KPNA3 Importin subunit alpha, Equus caballus

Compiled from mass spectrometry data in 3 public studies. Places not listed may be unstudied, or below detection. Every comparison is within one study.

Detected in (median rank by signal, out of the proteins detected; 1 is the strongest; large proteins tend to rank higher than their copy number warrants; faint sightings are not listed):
- common digital extensor tendon: rank 2000 of 3800 (1 study)
- right atrium: rank 2300 of 4800 (1 study)
- superficial digital flexor tendon: rank 2400 of 4600 (1 study)
- deep digital flexor tendon: rank 2300 of 3900 (1 study)
- myofibroblasts: rank 2100 of 3200 (1 study)
- right ventricle: rank 2500 of 4600 (1 study)
- left ventricle: rank 2600 of 4500 (1 study)
- left atrium: rank 2600 of 4500 (1 study)